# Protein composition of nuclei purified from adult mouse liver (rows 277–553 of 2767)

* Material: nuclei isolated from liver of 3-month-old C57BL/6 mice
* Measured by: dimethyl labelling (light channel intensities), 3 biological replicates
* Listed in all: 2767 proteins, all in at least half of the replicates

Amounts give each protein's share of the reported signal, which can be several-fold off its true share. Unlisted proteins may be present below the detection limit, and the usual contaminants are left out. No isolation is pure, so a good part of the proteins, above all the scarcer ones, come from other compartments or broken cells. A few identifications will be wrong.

Rpl31 (Large ribosomal subunit protein eL31): 0.064%; Luc7l3 (Luc7-like protein 3): 0.064%; Hnrnpdl (Heterogeneous nuclear ribonucleoprotein D-like): 0.064%; Cpsf3 (Cleavage and polyadenylation specificity factor subunit 3): 0.064%; Nup133 (Nuclear pore complex protein Nup133): 0.064%; Srsf11 (Serine and arginine-rich splicing factor 11): 0.063%; Tuba4a (Tubulin alpha-4A chain): 0.063%; Snrpe (Small nuclear ribonucleoprotein E): 0.063%; Eif4a1 (Eukaryotic initiation factor 4A-I): 0.063%; Rpl18a (Large ribosomal subunit protein eL20): 0.063%; Thoc1 (THO complex subunit 1): 0.063%; Hdlbp (Vigilin): 0.063%; Actl6a (Actin-like protein 6A): 0.062%; Ca3 (Carbonic anhydrase 3): 0.062%; Znf207 (BUB3-interacting and GLEBS motif-containing protein ZNF207): 0.062%; Arg1 (Arginase-1): 0.061%; Pdia4 (Protein disulfide-isomerase A4): 0.061%; Rps6 (Small ribosomal subunit protein eS6): 0.059%; Pgrmc1 (Membrane-associated progesterone receptor component 1): 0.058%; Gapdh (Glyceraldehyde-3-phosphate dehydrogenase): 0.058%; Thoc7 (THO complex subunit 7 homolog): 0.058%; Rps17 (Small ribosomal subunit protein eS17): 0.058%; Hadha (Trifunctional enzyme subunit alpha, mitochondrial): 0.058%; Eef2 (Elongation factor 2): 0.058%; Dnah6 (Dynein, axonemal, heavy chain 6): 0.058%; Safb2 (Scaffold attachment factor B2): 0.057%; Lsm8 (U6 snRNA-associated Sm-like protein LSm8): 0.057%; Canx (Calnexin): 0.056%; Rad21 (Double-strand-break repair protein rad21 homolog): 0.056%; Skic8 (Superkiller complex protein 8): 0.055%.
Tubb4a (Tubulin beta-4A chain): 0.055%; Thoc2 (THO complex subunit 2): 0.055%; Snw1 (SNW domain-containing protein 1): 0.055%; Decr1 (2,4-dienoyl-CoA reductase [(3E)-enoyl-CoA-producing], mitochondrial): 0.055%; Rtcb (RNA-splicing ligase RtcB homolog): 0.055%; Rpl14 (Large ribosomal subunit protein eL14): 0.054%; Rpl21 (Large ribosomal subunit protein eL21): 0.054%; Hpd (4-hydroxyphenylpyruvate dioxygenase): 0.054%; Plrg1 (Pleiotropic regulator 1): 0.054%; Prpf3 (U4/U6 small nuclear ribonucleoprotein Prp3): 0.053%; Cdk11b (Cyclin-dependent kinase 11B): 0.053%; Sult1a1 (Sulfotransferase): 0.053%; Wdr82 (WD repeat-containing protein 82): 0.053%; Kpna3 (Importin subunit alpha-4): 0.052%; Rps25 (Small ribosomal subunit protein eS25): 0.052%; Nolc1 (Nucleolar and coiled-body phosphoprotein 1): 0.052%; Tial1 (Nucleolysin TIAR): 0.052%; Ugt2b34 (UDP-glucuronosyltransferase): 0.052%; Dynll2 (Dynein light chain 2, cytoplasmic): 0.051%; Phf5a (PHD finger-like domain-containing protein 5A): 0.051%; Cbx1 (Chromobox protein homolog 1): 0.051%; Chtop (Chromatin target of PRMT1 protein): 0.051%; Lsm6 (U6 snRNA-associated Sm-like protein LSm6): 0.051%; Rpl10a (Large ribosomal subunit protein uL1): 0.051%; Pcyt1a (Choline-phosphate cytidylyltransferase A): 0.05%; Chd4 (Chromodomain-helicase-DNA-binding protein 4): 0.05%; Ncoa5 (Nuclear receptor coactivator 5): 0.05%; Znf638 (Zinc finger protein 638): 0.05%; Hspa9 (Stress-70 protein, mitochondrial): 0.05%; Dkc1 (H/ACA ribonucleoprotein complex subunit DKC1): 0.049%.
Eno1 (Alpha-enolase): 0.049%; Nup210 (Nuclear pore membrane glycoprotein 210): 0.049%; Hnrnpul1 (Heterogeneous nuclear ribonucleoprotein U-like protein 1): 0.049%; Ppih (Peptidyl-prolyl cis-trans isomerase H): 0.049%; Usp39 (Ubiquitin carboxyl-terminal hydrolase 39): 0.049%; Ywhag (14-3-3 protein gamma): 0.049%; Rpl35a (Large ribosomal subunit protein eL33): 0.049%; Sf3b5 (Splicing factor 3B subunit 5): 0.049%; Polr2b (DNA-directed RNA polymerase II subunit RPB2): 0.049%; Ephx1 (Epoxide hydrolase 1): 0.049%; Rps12 (Small ribosomal subunit protein eS12): 0.049%; Cyp2c29 (Cytochrome P450 2C29): 0.049%; Zc3h14 (Zinc finger CCCH domain-containing protein 14): 0.049%; Mtrex (Exosome RNA helicase MTR4): 0.049%; Rbm15 (RNA-binding protein 15): 0.048%; Mfap1b/Mfap1a (Microfibrillar-associated protein 1B): 0.048%; Nup62 (Nuclear pore glycoprotein p62): 0.048%; Cyp3a11 (Cytochrome P450 3A11): 0.048%; Ylpm1 (YLP motif-containing protein 1): 0.048%; Csnk2a1 (Casein kinase II subunit alpha): 0.048%; Ces1f (Carboxylesterase 1F): 0.048%; Rpl11 (Large ribosomal subunit protein uL5): 0.047%; Khsrp (Far upstream element-binding protein 2): 0.047%; Rpl12 (Large ribosomal subunit protein uL11): 0.047%; Nup37 (Nucleoporin Nup37): 0.047%; Sf1 (Splicing factor 1): 0.047%; Cenpv (Centromere protein V): 0.047%; Hcfc1 (Host cell factor 1): 0.047%; Sardh (Sarcosine dehydrogenase, mitochondrial): 0.047%; Ugt2b36 (UDP-glucuronosyltransferase): 0.047%.
Zbtb20 (Zinc finger and BTB domain-containing protein 20): 0.046%; Nxf1 (Nuclear RNA export factor 1): 0.046%; Prp4k (Serine/threonine-protein kinase PRP4 homolog): 0.046%; Ncor1 (Nuclear receptor corepressor 1): 0.046%; Wbp11 (WW domain-binding protein 11): 0.046%; Fmo5 (Flavin-containing monooxygenase 5): 0.045%; Rps13 (Small ribosomal subunit protein uS15): 0.045%; Paf1 (RNA polymerase II-associated factor 1 homolog): 0.045%; Hnrnpll (Heterogeneous nuclear ribonucleoprotein L-like): 0.045%; Mta2 (Metastasis-associated protein MTA2): 0.045%; Rpl32 (Large ribosomal subunit protein eL32): 0.045%; Cyp2e1 (Cytochrome P450 2E1): 0.044%; Zc3h11a (Zinc finger CCCH domain-containing protein 11A): 0.044%; Rpl37a (Large ribosomal subunit protein eL43): 0.044%; Mdh2 (Malate dehydrogenase, mitochondrial): 0.044%; Ncbp1 (Nuclear cap-binding protein subunit 1): 0.044%; Khdrbs3 (KH domain-containing, RNA-binding, signal transduction-associated protein 3): 0.043%; Rgn (Regucalcin): 0.043%; Cdc73 (Parafibromin): 0.043%; Nup153 (Nuclear pore complex protein Nup153): 0.043%; Dnaja1 (DnaJ homolog subfamily A member 1): 0.043%; Ctr9 (RNA polymerase-associated protein CTR9 homolog): 0.043%; Mttp (Microsomal triglyceride transfer protein large subunit): 0.042%; Dmgdh (Dimethylglycine dehydrogenase, mitochondrial): 0.042%; Slc27a2 (Long-chain fatty acid transport protein 2): 0.042%; Gnmt (Glycine N-methyltransferase): 0.042%; Tfip11 (Tuftelin-interacting protein 11): 0.042%; Stag2 (Cohesin subunit SA-2): 0.042%; Nup214 (Nuclear pore complex protein Nup214): 0.042%; Ppp2r1a (Serine/threonine-protein phosphatase 2A 65 kDa regulatory subunit A alpha isoform): 0.041%.
Fip1l1 (Pre-mRNA 3'-end-processing factor FIP1): 0.041%; Cyb5r3 (NADH-cytochrome b5 reductase 3): 0.041%; Rdh7 (Retinol dehydrogenase 7): 0.041%; Tra2a (Transformer-2 protein homolog alpha): 0.041%; Nup54 (Nuclear pore complex protein Nup54): 0.041%; Fbp1 (Fructose-1,6-bisphosphatase 1): 0.04%; Rps5 (Small ribosomal subunit protein uS7): 0.04%; Rps15 (Small ribosomal subunit protein uS19): 0.04%; Rbm4 (RNA-binding protein 4): 0.04%; Sltm (SAFB-like transcription modulator): 0.04%; Cstf1 (Cleavage stimulation factor subunit 1): 0.039%; Tor1aip1 (Torsin-1A-interacting protein 1): 0.039%; Lsm2 (U6 snRNA-associated Sm-like protein LSm2): 0.039%; Polr2c (DNA-directed RNA polymerase II subunit RPB3): 0.039%; Wdr33 (pre-mRNA 3' end processing protein WDR33): 0.039%; Akap8 (A-kinase anchor protein 8): 0.039%; Nup155 (Nuclear pore complex protein Nup155): 0.039%; Ces2a (Pyrethroid hydrolase Ces2a): 0.039%; Rpl9 (Large ribosomal subunit protein uL6): 0.039%; Rpl22 (Large ribosomal subunit protein eL22): 0.038%; Xpo1 (Exportin-1): 0.038%; Prox1 (Prospero homeobox protein 1): 0.038%; Snrpc (U1 small nuclear ribonucleoprotein C): 0.038%; Ppp1ca (Serine/threonine-protein phosphatase PP1-alpha catalytic subunit): 0.038%; Rpl27a (Large ribosomal subunit protein uL15): 0.038%; Rpl24 (Large ribosomal subunit protein eL24): 0.038%; Rps10 (Small ribosomal subunit protein eS10): 0.038%; Sord (Sorbitol dehydrogenase): 0.038%; Thoc6 (THO complex subunit 6 homolog): 0.037%; Sf3b6 (Splicing factor 3B subunit 6): 0.037%.
Ddb1 (DNA damage-binding protein 1): 0.037%; Eny2 (Transcription and mRNA export factor ENY2): 0.037%; Lsm4 (U6 snRNA-associated Sm-like protein LSm4): 0.037%; Rps14 (Small ribosomal subunit protein uS11): 0.037%; Gar1 (H/ACA ribonucleoprotein complex subunit 1): 0.037%; Gulo (L-gulonolactone oxidase): 0.037%; Mat1a (S-adenosylmethionine synthase isoform type-1): 0.036%; Gstp1/Gstp2 (Glutathione S-transferase P 1): 0.036%; Macroh2a1 (Core histone macro-H2A.1): 0.036%; Por (NADPH--cytochrome P450 reductase): 0.036%; Echs1 (Enoyl-CoA hydratase, mitochondrial): 0.036%; Ctnnbl1 (Beta-catenin-like protein 1): 0.036%; Pon1 (Serum paraoxonase/arylesterase 1): 0.036%; Wrnip1 (ATPase WRNIP1): 0.036%; Thoc5 (THO complex subunit 5 homolog): 0.036%; Nup88 (Nuclear pore complex protein Nup88): 0.035%; Rcc1 (Regulator of chromosome condensation): 0.035%; Rps15a (Small ribosomal subunit protein uS8): 0.035%; Etfb (Electron transfer flavoprotein subunit beta): 0.035%; Tdo2 (Tryptophan 2,3-dioxygenase): 0.035%; Pml (Protein PML): 0.035%; Hspe1 (10 kDa heat shock protein, mitochondrial): 0.035%; Poldip3 (Polymerase delta-interacting protein 3): 0.034%; Thoc3 (THO complex subunit 3): 0.034%; Rpl34 (Large ribosomal subunit protein eL34): 0.034%; Wdr12 (Ribosome biogenesis protein WDR12): 0.034%; Akr1c6 (Estradiol 17 beta-dehydrogenase 5): 0.034%; Anxa6 (Annexin A6): 0.034%; Pds5a (Sister chromatid cohesion protein PDS5 homolog A): 0.034%; Mup8 (Major urinary protein 8): 0.034%.
Rbbp7 (Histone-binding protein RBBP7): 0.034%; Ugt2b1 (UDP-glucuronosyltransferase): 0.033%; Ppia (Peptidyl-prolyl cis-trans isomerase A): 0.033%; Dnajc8 (DnaJ homolog subfamily C member 8): 0.033%; Aadac (Arylacetamide deacetylase): 0.032%; Rbpms2 (RNA-binding protein with multiple splicing 2): 0.032%; Rps20 (Small ribosomal subunit protein uS10): 0.032%; Comt (Catechol O-methyltransferase): 0.032%; Hyou1 (Hypoxia up-regulated protein 1): 0.032%; Shmt2 (Serine hydroxymethyltransferase, mitochondrial): 0.032%; Hadh (Hydroxyacyl-coenzyme A dehydrogenase, mitochondrial): 0.032%; Pygl (Glycogen phosphorylase, liver form): 0.032%; Tmt1b (Thiol S-methyltransferase TMT1B): 0.032%; H1-2 (Histone H1.2): 0.032%; Ppil1 (Peptidyl-prolyl cis-trans isomerase-like 1): 0.032%; Rps23 (Small ribosomal subunit protein uS12): 0.032%; Srek1 (Splicing regulatory glutamine/lysine-rich protein 1): 0.032%; Nup43 (Nucleoporin Nup43): 0.031%; Mgst1 (Microsomal glutathione S-transferase 1): 0.031%; Ttc17 (Tetratricopeptide repeat protein 17): 0.031%; Nup35 (Nucleoporin NUP35): 0.031%; Leo1 (RNA polymerase-associated protein LEO1): 0.031%; Rpl17 (Large ribosomal subunit protein uL22): 0.031%; Nup205 (Nucleoporin 205): 0.031%; Acaa1a (3-ketoacyl-CoA thiolase A, peroxisomal): 0.031%; Cyp2f2 (Cytochrome P450 2F2): 0.031%; Cyp2c69 (Cytochrome P450, family 2, subfamily c, polypeptide 69): 0.03%; Aldh6a1 (Methylmalonate-semialdehyde/malonate-semialdehyde dehydrogenase [acylating], mitochondrial): 0.03%; Seh1l (Nucleoporin SEH1): 0.03%; Idh1 (Isocitrate dehydrogenase [NADP] cytoplasmic): 0.03%.
Dnaja2 (DnaJ homolog subfamily A member 2): 0.03%; Aqr (RNA helicase aquarius): 0.03%; Rbm5 (RNA-binding protein 5): 0.03%; Rangap1 (Ran GTPase-activating protein 1): 0.03%; Ldha (L-lactate dehydrogenase A chain): 0.029%; Rbm22 (Pre-mRNA-splicing factor RBM22): 0.029%; Ssrp1 (FACT complex subunit SSRP1): 0.029%; Esrp2 (Epithelial splicing regulatory protein 2): 0.029%; Pdia6 (Protein disulfide-isomerase A6): 0.029%; Dus2 (tRNA-dihydrouridine(20) synthase [NAD(P)+]-like): 0.029%; Ppp1cb (Serine/threonine-protein phosphatase PP1-beta catalytic subunit): 0.029%; Aco2 (Aconitate hydratase, mitochondrial): 0.029%; Rpl29 (Large ribosomal subunit protein eL29): 0.029%; Ppp1r10 (Serine/threonine-protein phosphatase 1 regulatory subunit 10): 0.029%; Eif5a/Eif5a2 (Eukaryotic translation initiation factor 5A-1): 0.029%; Cycs (Cytochrome c, somatic): 0.029%; Paxbp1 (PAX3- and PAX7-binding protein 1): 0.029%; Ces1 (Liver carboxylesterase 1): 0.029%; Tst (Thiosulfate sulfurtransferase): 0.029%; Rplp1 (Large ribosomal subunit protein P1): 0.029%; Aldh4a1 (Delta-1-pyrroline-5-carboxylate dehydrogenase, mitochondrial): 0.028%; Ncbp3 (Nuclear cap-binding protein subunit 3): 0.028%; Cdc40 (Pre-mRNA-processing factor 17): 0.028%; Hsd17b4 (Peroxisomal multifunctional enzyme type 2): 0.028%; Rbm26 (RNA-binding protein 26): 0.028%; Rbm3 (RNA-binding protein 3): 0.028%; Rps28 (Small ribosomal subunit protein eS28): 0.028%; Gtpbp4 (GTP-binding protein 4): 0.028%; Stip1 (Stress-induced-phosphoprotein 1): 0.028%; Slc27a5 (Long-chain fatty acid transport protein 5): 0.027%.
Cse1l (Exportin-2): 0.027%; Nup160 (Nuclear pore complex protein Nup160): 0.027%; Ephx2 (Bifunctional epoxide hydrolase 2): 0.027%; Tf (Serotransferrin): 0.027%; Dync1h1 (Cytoplasmic dynein 1 heavy chain 1): 0.027%; Tmpo (Lamina-associated polypeptide 2, isoforms alpha/zeta): 0.027%; Anp32a (Acidic leucine-rich nuclear phosphoprotein 32 family member A): 0.027%; Nop2 (28S rRNA (cytosine-C(5))-methyltransferase): 0.027%; Xab2 (Pre-mRNA-splicing factor SYF1): 0.026%; Hsd17b10 (3-hydroxyacyl-CoA dehydrogenase type-2): 0.026%; Myo5a (Unconventional myosin-Va): 0.026%; Ddx1 (ATP-dependent RNA helicase DDX1): 0.026%; Rpn1 (Dolichyl-diphosphooligosaccharide--protein glycosyltransferase subunit 1): 0.026%; Hadhb (Trifunctional enzyme subunit beta, mitochondrial): 0.026%; Cltc (Clathrin heavy chain 1): 0.026%; Ddx41 (Probable ATP-dependent RNA helicase DDX41): 0.026%; Tubb4b (Tubulin beta-4B chain): 0.026%; IntS13 (Integrator complex subunit 13): 0.026%; Rbmx (RNA-binding motif protein, X chromosome): 0.026%; Rrbp1 (Ribosome-binding protein 1): 0.026%; Cyp2c50 (Cytochrome P450 2C50): 0.026%; Akap8l (A-kinase anchor protein 8-like): 0.025%; Ssu72 (RNA polymerase II subunit A C-terminal domain phosphatase SSU72): 0.025%; Asl (Argininosuccinate lyase): 0.025%; Iqgap2 (Ras GTPase-activating-like protein IQGAP2): 0.025%; Ces2e (Pyrethroid hydrolase Ces2e): 0.025%; Ubtf (Nucleolar transcription factor 1): 0.025%; Acta2/Actg2 (Actin, aortic smooth muscle): 0.025%; Pnkp (Bifunctional polynucleotide phosphatase/kinase): 0.025%; Acadl (Long-chain specific acyl-CoA dehydrogenase, mitochondrial): 0.025%.
Crnkl1 (Crooked neck-like protein 1): 0.025%; Kpna6 (Importin subunit alpha-7): 0.025%; Slc25a4 (ADP/ATP translocase 1): 0.025%; Cs (Citrate synthase, mitochondrial): 0.025%; Sdha (Succinate dehydrogenase [ubiquinone] flavoprotein subunit, mitochondrial): 0.025%; Acly (ATP-citrate synthase): 0.024%; Lrrc59 (Leucine-rich repeat-containing protein 59): 0.024%.